MSI1 – Musashi RNA binding protein 1, Sus scrofa

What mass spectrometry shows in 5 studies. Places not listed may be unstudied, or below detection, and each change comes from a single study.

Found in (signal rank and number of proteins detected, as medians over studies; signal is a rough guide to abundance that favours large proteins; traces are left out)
- granulosa cells [#780 of 4300 (1 study)]
- pituitary gland [#2900 of 6400 (1 study)]
- anterior pituitary cells [#3300 of 6400 (1 study)]
- right ventricle [#3100 of 5000 (1 study)]
- right atrium [#3300 of 5200 (1 study)]
- caudate nucleus [#3400 of 5100 (1 study)]